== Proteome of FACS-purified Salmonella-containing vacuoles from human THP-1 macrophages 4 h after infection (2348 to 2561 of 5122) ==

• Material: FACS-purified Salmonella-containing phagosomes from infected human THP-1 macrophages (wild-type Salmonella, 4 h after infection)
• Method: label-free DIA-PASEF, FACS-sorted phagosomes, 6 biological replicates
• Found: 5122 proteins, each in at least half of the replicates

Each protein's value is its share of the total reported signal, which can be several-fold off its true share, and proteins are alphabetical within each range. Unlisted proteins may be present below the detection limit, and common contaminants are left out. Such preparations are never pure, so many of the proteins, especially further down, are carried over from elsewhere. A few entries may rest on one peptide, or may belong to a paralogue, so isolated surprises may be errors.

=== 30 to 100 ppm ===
ABAT (4-aminobutyrate aminotransferase, mitochondrial) [P80404] from Homo sapiens: known location: mitochondrion; ABCG2 (Broad substrate specificity ATP-binding cassette transporter ABCG2) [Q9UNQ0] from Homo sapiens: known location: cell membrane and apical cell membrane; ABHD11 (sn-1-specific diacylglycerol lipase ABHD11) [Q8NFV4] from Homo sapiens: known location: mitochondrion; ABHD13 (Protein ABHD13) [Q7L211] from Homo sapiens: known location: membrane; ACBD3 (Golgi resident protein GCP60) [Q9H3P7] from Homo sapiens: known location: Golgi and mitochondrion; ACOT4 (Peroxisomal succinyl-coenzyme A thioesterase) [Q8N9L9] from Homo sapiens: known location: peroxisome; acrB (Efflux pump membrane transporter) [A0A0H3N916] from Salmonella enterica; ADPRS (ADP-ribosylhydrolase ARH3) [Q9NX46] from Homo sapiens: known location: nucleus and cytoplasm; ALDH3B1 (Aldehyde dehydrogenase family 3 member B1) [P43353] from Homo sapiens: known location: cell membrane; ALG1 (Chitobiosyldiphosphodolichol beta-mannosyltransferase) [Q9BT22] from Homo sapiens: known location: endoplasmic reticulum.
ALG6 (Dolichyl pyrophosphate Man9GlcNAc2 alpha-1,3-glucosyltransferase) [Q9Y672] from Homo sapiens: known location: endoplasmic reticulum; AP1B1 (AP-1 complex subunit beta-1) [Q10567] from Homo sapiens: known location: Golgi and cytoplasmic vesicle; APLP2 (Amyloid beta precursor like protein 2) [Q06481] from Homo sapiens: known location: cell membrane and nucleus; APOL2 (Apolipoprotein L2) [Q9BQE5] from Homo sapiens: known location: cytoplasm; arcA (Global response regulator) [A0A0H3NLH5] from Salmonella enterica; argDa (Succinylornithine transaminase) [A0A0H3NAY0] from Salmonella enterica; argS (Arginine--tRNA ligase) [E1WGF0] from Salmonella enterica: known location: cytoplasm; ARHGEF1 (Rho guanine nucleotide exchange factor 1) [Q92888] from Homo sapiens: known location: cytoplasm and membrane; ARL8A (ADP-ribosylation factor-like protein 8A) [Q96BM9] from Homo sapiens: known location: late endosome membrane and lysosome; aroK (Shikimate kinase 1) [A0A0H3NMJ5] from Salmonella enterica.
ATP2A3 (Sarcoplasmic/endoplasmic reticulum calcium ATPase 3) [Q93084] from Homo sapiens: known location: nucleus and endoplasmic reticulum; ATP6V0C (V-type proton ATPase 16 kDa proteolipid subunit c) [P27449] from Homo sapiens: known location: cytoplasmic vesicle and clathrin-coated vesicle membrane; BET1L (BET1-like protein) [Q9NYM9] from Homo sapiens: known location: Golgi; BZW2 (eIF5-mimic protein 1) [Q9Y6E2] from Homo sapiens: known location: cytoplasm; CAB39 (Calcium-binding protein 39) [Q9Y376] from Homo sapiens: known location: cytoplasm; CAND1 (Cullin-associated NEDD8-dissociated protein 1) [Q86VP6] from Homo sapiens: known location: cytoplasm and nucleus; CAPZA2 (F-actin-capping protein subunit alpha-2) [P47755] from Homo sapiens; CCT5 (T-complex protein 1 subunit epsilon) [P48643] from Homo sapiens: known location: cytoplasm and cytoskeleton; cheY (Chemotaxis protein CheY) [A0A0H3NDY8] from Salmonella enterica; cirA (Catecholate siderophore receptor CirA) [A0A0H3NNK3] from Salmonella enterica.
CKB (Creatine kinase B-type) [P12277] from Homo sapiens: known location: cytoplasm and cytosol; CLCN3 (H(+)/Cl(-) exchange transporter 3) [P51790] from Homo sapiens: known location: early endosome membrane and late endosome membrane; CNNM3 (Metal transporter CNNM3) [Q8NE01] from Homo sapiens: known location: cell membrane; COMTD1 (Catechol O-methyltransferase domain-containing protein 1) [Q86VU5] from Homo sapiens: known location: membrane; COPE (Coatomer subunit epsilon) [O14579] from Homo sapiens: known location: cytoplasm and Golgi; CPQ (Carboxypeptidase Q) [Q9Y646] from Homo sapiens: known location: endoplasmic reticulum and Golgi; CSF1R (Macrophage colony-stimulating factor 1 receptor) [P07333] from Homo sapiens: known location: cell membrane; csrA (Translational regulator CsrA) [A0A0H3NF42] from Salmonella enterica; CTNND1 (Catenin delta-1) [O60716] from Homo sapiens: known location: cell junction and adherens junction; CTSG (Cathepsin G) [P08311] from Homo sapiens: known location: cell membrane and cytoplasmic granule.
CYB561D2 (Transmembrane reductase CYB561D2) [O14569] from Homo sapiens: known location: endoplasmic reticulum and cytoplasmic vesicle membrane; cysE (Serine acetyltransferase) [A0A0H3NMX5] from Salmonella enterica; cysK (Cysteine synthase) [A0A0H3NE44] from Salmonella enterica; D2HGDH (D-2-hydroxyglutarate dehydrogenase, mitochondrial) [Q8N465] from Homo sapiens: known location: mitochondrion; DDX18 (ATP-dependent RNA helicase DDX18) [Q9NVP1] from Homo sapiens: known location: nucleus and nucleolus; DECR2 (Peroxisomal 2,4-dienoyl-CoA reductase [(3E)-enoyl-CoA-producing]) [Q9NUI1] from Homo sapiens: known location: peroxisome; DIABLO (Diablo IAP-binding mitochondrial protein) [Q9NR28] from Homo sapiens: known location: mitochondrion and cytoplasm; DOCK6 (Dedicator of cytokinesis protein 6) [Q96HP0] from Homo sapiens: known location: cytoplasm and perinuclear region; DRAM2 (DNA damage-regulated autophagy modulator protein 2) [Q6UX65] from Homo sapiens: known location: lysosome and photoreceptor inner segment; DSG2 (Desmoglein-2) [Q14126] from Homo sapiens: known location: cell membrane and cell junction.
DYNLL1 (Dynein light chain 1, cytoplasmic) [P63167] from Homo sapiens: known location: cytoplasm and cytoskeleton; EEF1E1 (Eukaryotic translation elongation factor 1 epsilon-1) [O43324] from Homo sapiens: known location: cytoplasm and cytosol; EFTUD2 (116 kDa U5 small nuclear ribonucleoprotein component) [Q15029] from Homo sapiens: known location: nucleus; EIF4E (Eukaryotic translation initiation factor 4E) [P06730] from Homo sapiens: known location: cytoplasm and p-body; ELAC2 (Zinc phosphodiesterase ELAC protein 2) [Q9BQ52] from Homo sapiens: known location: mitochondrion and nucleus; EMG1 (Ribosomal RNA small subunit methyltransferase NEP1) [Q92979] from Homo sapiens: known location: nucleus and nucleolus; ENG (Endoglin) [P17813] from Homo sapiens: known location: cell membrane; EPS15L1 (Epidermal growth factor receptor substrate 15-like 1) [Q9UBC2] from Homo sapiens: known location: cell membrane and nucleus; ERAL1 (GTPase Era, mitochondrial) [O75616] from Homo sapiens: known location: mitochondrion; EXD2 (Exonuclease 3'-5' domain-containing protein 2) [Q9NVH0] from Homo sapiens: known location: mitochondrion and nucleus.
fabD (Malonyl CoA-acyl carrier protein transacylase) [A0A0H3NFL8] from Salmonella enterica; fabZ (3-hydroxyacyl-[acyl-carrier-protein] dehydratase FabZ) [A0A0H3N891] from Salmonella enterica; FCAR (Immunoglobulin alpha Fc receptor) [P24071] from Homo sapiens: known location: cell membrane and secreted; fklB (Peptidyl-prolyl cis-trans isomerase) [A0A0H3NKV9] from Salmonella enterica; FLAD1 (FAD synthase) [Q8NFF5] from Homo sapiens: known location: mitochondrion and cytoplasm; FLII (Protein flightless-1 homolog) [Q13045] from Homo sapiens: known location: nucleus and cytoplasm; fre (Flavin reductase) [A0A0H3NNJ2] from Salmonella enterica; GLO1 (Lactoylglutathione lyase) [Q04760] from Homo sapiens; GLOD4 (Glyoxalase domain-containing protein 4) [Q9HC38] from Homo sapiens: known location: mitochondrion; GLT8D1 (Glycosyltransferase 8 domain-containing protein 1) [Q68CQ7] from Homo sapiens: known location: membrane.
glyS (Glycine--tRNA ligase beta subunit) [A0A0H3NMU6] from Salmonella enterica; GOLM2 (Protein GOLM2) [Q6P4E1] from Homo sapiens: known location: membrane; GPAT4 (Glycerol-3-phosphate acyltransferase 4) [Q86UL3] from Homo sapiens: known location: endoplasmic reticulum; gst (Glutathione S-transferase) [A0A0H3NGD9] from Salmonella enterica; GTPBP3 (5-taurinomethyluridine-[tRNA] synthase subunit GTPB3, mitochondrial) [Q969Y2] from Homo sapiens: known location: mitochondrion and cytoplasm; guaB (Inosine-5'-monophosphate dehydrogenase) [A0A0H3NE99] from Salmonella enterica; HAGH (Hydroxyacylglutathione hydrolase, mitochondrial) [Q16775] from Homo sapiens: known location: mitochondrion and cytoplasm; HEBP1 (Heme-binding protein 1) [Q9NRV9] from Homo sapiens: known location: cytoplasm; hfq (RNA-binding protein Hfq) [A0A0H3NIR6] from Salmonella enterica; hisA (1-(5-phosphoribosyl)-5-[(5-phosphoribosylamino)methylideneamino] imidazole-4-carboxamide isomerase) [A0A0H3NIK9] from Salmonella enterica.
HNRNPA0 (Heterogeneous nuclear ribonucleoprotein A0) [Q13151] from Homo sapiens: known location: nucleus; HSD3B7 (3 beta-hydroxysteroid dehydrogenase type 7) [Q9H2F3] from Homo sapiens: known location: endoplasmic reticulum; HSPA2 (Heat shock-related 70 kDa protein 2) [P54652] from Homo sapiens: known location: cytoplasm and cytoskeleton; ICOSLG (ICOS ligand) [O75144] from Homo sapiens: known location: cell membrane; IFI35 (Interferon-induced 35 kDa protein) [P80217] from Homo sapiens: known location: cytoplasm and nucleus; ileS (Isoleucine--tRNA ligase) [A0A0H3NCJ4] from Salmonella enterica; IMMP2L (Mitochondrial inner membrane protease subunit 2) [Q96T52] from Homo sapiens: known location: mitochondrion; INA (Alpha-internexin) [Q16352] from Homo sapiens; IPO7 (Importin-7) [O95373] from Homo sapiens: known location: cytoplasm and nucleus; ITGB3 (Integrin beta-3) [P05106] from Homo sapiens: known location: cell membrane and cell projection.
KIF2A (Kinesin-like protein KIF2A) [O00139] from Homo sapiens: known location: cytoplasm and cytoskeleton; ldhA (D-lactate dehydrogenase) [A0A0H3NBX8] from Salmonella enterica; LILRB4 (Leukocyte immunoglobulin-like receptor subfamily B member 4) [Q8NHJ6] from Homo sapiens: known location: cell membrane; LNPK (Endoplasmic reticulum junction formation protein lunapark) [Q9C0E8] from Homo sapiens: known location: endoplasmic reticulum; LRCH3 (DISP complex protein LRCH3) [Q96II8] from Homo sapiens: known location: cytoplasm; LRCH4 (Leucine-rich repeat and calponin homology domain-containing protein 4) [O75427] from Homo sapiens: known location: cell membrane; luxS (S-ribosylhomocysteine lyase) [A0A0H3NQU8] from Salmonella enterica; LY75 (Lymphocyte antigen 75) [O60449] from Homo sapiens: known location: membrane; MAGEB2 (Melanoma-associated antigen B2) [O15479] from Homo sapiens; MALSU1 (Mitochondrial assembly of ribosomal large subunit protein 1) [Q96EH3] from Homo sapiens: known location: mitochondrion.
menG (Regulator of ribonuclease activity A) [A0A0H3NV13] from Salmonella enterica; MINPP1 (Multiple inositol polyphosphate phosphatase 1) [Q9UNW1] from Homo sapiens: known location: endoplasmic reticulum and secreted; mipA (Hypothetical outer membrane protein) [A0A0H3NCC6] from Salmonella enterica; MRM1 (rRNA methyltransferase 1, mitochondrial) [Q6IN84] from Homo sapiens: known location: mitochondrion; MRPL32 (Large ribosomal subunit protein bL32m) [Q9BYC8] from Homo sapiens: known location: mitochondrion; MT-ND6 (NADH-ubiquinone oxidoreductase chain 6) [P03923] from Homo sapiens: known location: mitochondrion; MTERF3 (Transcription termination factor 3, mitochondrial) [Q96E29] from Homo sapiens: known location: mitochondrion; MTRF1L (Peptide chain release factor 1-like, mitochondrial) [Q9UGC7] from Homo sapiens: known location: mitochondrion; mukB (Chromosome partition protein MukB) [A0A0H3N9T3] from Salmonella enterica; NDC1 (Nucleoporin NDC1) [Q9BTX1] from Homo sapiens: known location: nucleus and nuclear pore complex.
nifU (Iron-sulfur cluster assembly scaffold protein IscU) [A0A0H3NEC0] from Salmonella enterica; NIT1 (Deaminated glutathione amidase) [Q86X76] from Homo sapiens: known location: mitochondrion and cytoplasm; nrdB (ribonucleoside-diphosphate reductase) [A0A0H3NJJ6] from Salmonella enterica; NSUN2 (RNA cytosine C(5)-methyltransferase NSUN2) [Q08J23] from Homo sapiens: known location: nucleus and nucleolus; NSUN5 (28S rRNA (cytosine-C(5))-methyltransferase) [Q96P11] from Homo sapiens: known location: nucleus and nucleolus; NT5DC2 (5'-nucleotidase domain-containing protein 2) [Q9H857] from Homo sapiens: known location: cytoplasm; NT5E (5'-nucleotidase) [P21589] from Homo sapiens: known location: cell membrane; NUP205 (Nuclear pore complex protein Nup205) [Q92621] from Homo sapiens: known location: nucleus and nuclear pore complex; NUP98 (Nuclear pore complex protein Nup98-Nup96) [P52948] from Homo sapiens: known location: nucleus and nuclear pore complex; OSBP (Oxysterol-binding protein 1) [P22059] from Homo sapiens: known location: cytoplasm and cytosol.
P2RX7 (P2X purinoceptor 7) [Q99572] from Homo sapiens: known location: cell membrane; PAICS (Bifunctional phosphoribosylaminoimidazole carboxylase/phosphoribosylaminoimidazole succinocarboxamide synthetase) [P22234] from Homo sapiens; PEBP1 (Phosphatidylethanolamine-binding protein 1) [P30086] from Homo sapiens: known location: cytoplasm; pepQ (Xaa-Pro dipeptidase) [A0A0H3NHY9] from Salmonella enterica; PEX1 (Peroxisomal ATPase PEX1) [O43933] from Homo sapiens: known location: cytoplasm and cytosol; pheS (Phenylalanine--tRNA ligase alpha subunit) [A0A0H3NG20] from Salmonella enterica; phoU (Phosphate-specific transport system accessory protein PhoU) [A0A0H3NHQ1] from Salmonella enterica; PLBD2 (Putative phospholipase B-like 2) [Q8NHP8] from Homo sapiens: known location: lysosome; PLIN2 (Perilipin-2) [Q99541] from Homo sapiens: known location: membrane and lipid droplet; PML (Protein PML) [P29590] from Homo sapiens: known location: nucleus and nucleoplasm.
POLG2 (DNA polymerase subunit gamma-2) [Q9UHN1] from Homo sapiens: known location: mitochondrion; ppc (Phosphoenolpyruvate carboxylase) [A0A0H3NV38] from Salmonella enterica; PRPF40A (Pre-mRNA-processing factor 40 homolog A) [O75400] from Homo sapiens: known location: nucleus; PSMA3 (Proteasome subunit alpha type-3) [P25788] from Homo sapiens: known location: cytoplasm and nucleus; PSMA7 (Proteasome subunit alpha type-7) [O14818] from Homo sapiens: known location: cytoplasm and nucleus; PSMB2 (Proteasome subunit beta type-2) [P49721] from Homo sapiens: known location: cytoplasm and nucleus; PSMB3 (Proteasome subunit beta type-3) [P49720] from Homo sapiens: known location: cytoplasm and nucleus; PSMB6 (Proteasome subunit beta type-6) [P28072] from Homo sapiens: known location: cytoplasm and nucleus; PSMC4 (26S proteasome regulatory subunit 6B) [P43686] from Homo sapiens: known location: cytoplasm and nucleus; PSMD1 (26S proteasome non-ATPase regulatory subunit 1) [Q99460] from Homo sapiens.
PSMD3 (26S proteasome non-ATPase regulatory subunit 3) [O43242] from Homo sapiens; PTCD1 (Pentatricopeptide repeat-containing protein 1, mitochondrial) [O75127] from Homo sapiens: known location: mitochondrion; ptsG (PTS system glucose-specific EIICB component) [A0A0H3NAA4] from Salmonella enterica; purB (Adenylosuccinate lyase) [A0A0H3NAC8] from Salmonella enterica; purC (Phosphoribosylaminoimidazole-succinocarboxamide synthase) [A0A0H3NPK1] from Salmonella enterica; pyrC (Dihydroorotase) [A0A0H3NA71] from Salmonella enterica; RAB20 (Ras-related protein Rab-20) [Q9NX57] from Homo sapiens: known location: Golgi and cytoplasmic vesicle; RAB23 (Ras-related protein Rab-23) [Q9ULC3] from Homo sapiens: known location: cell membrane and cytoplasm; RANBP2 (E3 SUMO-protein ligase RanBP2) [P49792] from Homo sapiens: known location: nucleus and nuclear pore complex; RASAL3 (RAS protein activator like-3) [Q86YV0] from Homo sapiens: known location: cytoplasm and cell cortex.
RCC2 (Protein RCC2) [Q9P258] from Homo sapiens: known location: nucleus and nucleolus; RCE1 (CAAX prenyl protease 2) [Q9Y256] from Homo sapiens: known location: endoplasmic reticulum; ribB (3,4-dihydroxy-2-butanone 4-phosphate synthase) [A0A0H3NG39] from Salmonella enterica; RMDN1 (Regulator of microtubule dynamics protein 1) [Q96DB5] from Homo sapiens: known location: cytoplasm and cytoskeleton; RMDN2 (Regulator of microtubule dynamics protein 2) [Q96LZ7] from Homo sapiens: known location: membrane and cytoplasm; rne (Ribonuclease E) [A0A0H3NAM6] from Salmonella enterica; RPL39/RPL39P5 (Large ribosomal subunit protein eL39) [P62891] from Homo sapiens: known location: cytoplasm; SAMHD1 (Deoxynucleoside triphosphate triphosphohydrolase SAMHD1) [Q9Y3Z3] from Homo sapiens: known location: nucleus and chromosome; sdhB (Succinate dehydrogenase iron-sulfur subunit) [A0A0H3N9N1] from Salmonella enterica; SDR39U1 (Epimerase family protein SDR39U1) [Q9NRG7] from Homo sapiens.
SEPTIN6 (Septin-6) [Q14141] from Homo sapiens: known location: cytoplasm and cytoskeleton; serS (Serine--tRNA ligase) [A0A0H3N9M5] from Salmonella enterica; SGSH (N-sulphoglucosamine sulphohydrolase) [P51688] from Homo sapiens: known location: lysosome; SH3BGRL3 (SH3 domain-binding glutamic acid-rich-like protein 3) [Q9H299] from Homo sapiens: known location: cytoplasm and cytosol; sipB (Pathogenicity island 1 Type III secretion system effector protein) [A0A0H3NF87] from Salmonella enterica; SL1344_1243 (ATP-independent periplasmic protein-refolding chaperone) [A0A0H3NAY6] from Salmonella enterica; SL1344_1563 (Hypothetical periplasmic amino acid-binding protein) [A0A0H3NLI3] from Salmonella enterica; SLC25A17 (Peroxisomal membrane protein PMP34) [O43808] from Homo sapiens: known location: cytoplasm and peroxisome; SLC25A25 (Mitochondrial adenyl nucleotide antiporter SLC25A25) [Q6KCM7] from Homo sapiens: known location: mitochondrion; SLC30A6 (Zinc transporter 6) [Q6NXT4] from Homo sapiens: known location: Golgi.
SLC38A7 (Sodium-coupled neutral amino acid transporter 7) [Q9NVC3] from Homo sapiens: known location: lysosome and cell projection; SLC44A1 (Choline transporter-like protein 1) [Q8WWI5] from Homo sapiens: known location: cell membrane and mitochondrion; slyA (Transcriptional regulator SlyA) [A0A0H3NCU0] from Salmonella enterica; SMIM7 (Small integral membrane protein 7) [Q9BQ49] from Homo sapiens: known location: membrane; SNU13 (NHP2-like protein 1) [P55769] from Homo sapiens: known location: nucleus and nucleolus; SNX11 (Sorting nexin-11) [Q9Y5W9] from Homo sapiens: known location: cell membrane and endosome; SNX5 (Sorting nexin-5) [Q9Y5X3] from Homo sapiens: known location: endosome and early endosome; solA (N-methyl-L-tryptophan oxidase) [A0A0H3NAK0] from Salmonella enterica; SPG21 (Maspardin) [Q9NZD8] from Homo sapiens: known location: cytoplasm and cytosol; SRM (Spermidine synthase) [P19623] from Homo sapiens.
SRP54 (Signal recognition particle subunit SRP54) [P61011] from Homo sapiens: known location: nucleus and cytoplasm; SRSF3 (Serine/arginine-rich splicing factor 3) [P84103] from Homo sapiens: known location: nucleus and cytoplasm; ST3GAL2 (CMP-N-acetylneuraminate-beta-galactosamide-alpha-2,3-sialyltransferase 2) [Q16842] from Homo sapiens: known location: Golgi and secreted; STAT1 (Signal transducer and activator of transcription 1-alpha/beta) [P42224] from Homo sapiens: known location: cytoplasm and nucleus; STRN (Striatin) [O43815] from Homo sapiens: known location: cytoplasm and membrane; SUMO2 (Small ubiquitin-related modifier 2) [P61956] from Homo sapiens: known location: nucleus and pml body; TAPBPL (Tapasin-related protein) [Q9BX59] from Homo sapiens: known location: cell membrane and endoplasmic reticulum; TAPT1 (Transmembrane anterior posterior transformation protein 1 homolog) [Q6NXT6] from Homo sapiens: known location: cytoplasm and cytoskeleton; THEM4 (Acyl-coenzyme A thioesterase THEM4) [Q5T1C6] from Homo sapiens: known location: cell membrane and cell projection; THNSL1 (Threonine synthase-like 1) [Q8IYQ7] from Homo sapiens.
TMEM179B (Transmembrane protein 179B) [Q7Z7N9] from Homo sapiens: known location: membrane; TMEM230 (Transmembrane protein 230) [Q96A57] from Homo sapiens: known location: membrane and Golgi; TMEM35B (Transmembrane protein 35B) [Q8NCS4] from Homo sapiens: known location: membrane; TOR1AIP2 (Torsin-1A-interacting protein 2) [Q8NFQ8] from Homo sapiens: known location: endoplasmic reticulum and nucleus; TPP2 (Tripeptidyl-peptidase 2) [P29144] from Homo sapiens: known location: cytoplasm and nucleus; traT (TraT complement resistance protein) [A0A0H3P177] from Salmonella enterica; TUBA1A (Tubulin alpha-1A chain) [Q71U36] from Homo sapiens: known location: cytoplasm and cytoskeleton; TUBG1 (Tubulin gamma-1 chain) [P23258] from Homo sapiens: known location: cytoplasm and cytoskeleton; TWF2 (Twinfilin-2) [Q6IBS0] from Homo sapiens: known location: cytoplasm and cytoskeleton; TXNDC17 (Thioredoxin domain-containing protein 17) [Q9BRA2] from Homo sapiens: known location: cytoplasm.
UBE2G2 (Ubiquitin-conjugating enzyme E2 G2) [P60604] from Homo sapiens: known location: endoplasmic reticulum and lipid droplet; UBE2I (SUMO-conjugating enzyme UBC9) [P63279] from Homo sapiens: known location: nucleus and cytoplasm; UST (Uronyl 2-sulfotransferase) [Q9Y2C2] from Homo sapiens: known location: Golgi; VARS1 (Valine--tRNA ligase) [P26640] from Homo sapiens; VPS29 (Vacuolar protein sorting-associated protein 29) [Q9UBQ0] from Homo sapiens: known location: cytoplasm and membrane; VTI1B (Vesicle transport through interaction with t-SNAREs homolog 1B) [Q9UEU0] from Homo sapiens: known location: early endosome membrane and late endosome membrane; WDR43 (WD repeat-containing protein 43) [Q15061] from Homo sapiens: known location: nucleus and nucleolus; yajG (Hypothetical lipoprotein) [A0A0H3NIE2] from Salmonella enterica; ybaY (Conserved hypothetical lipoprotein) [A0A0H3NIF8] from Salmonella enterica; yceD (Large ribosomal RNA subunit accumulation protein YceD) [A0A0H3NAN0] from Salmonella enterica.
ydcW (Gamma-aminobutyraldehyde dehydrogenase) [A0A0H3NBS8] from Salmonella enterica; yibF (Glutathione S-transferase) [A0A0H3NHB9] from Salmonella enterica; yrbC (Phospholipid-binding protein MlaC) [A0A0H3NGE9] from Salmonella enterica; ZDHHC17 (Palmitoyltransferase ZDHHC17) [Q8IUH5] from Homo sapiens: known location: Golgi and cytoplasmic vesicle membrane.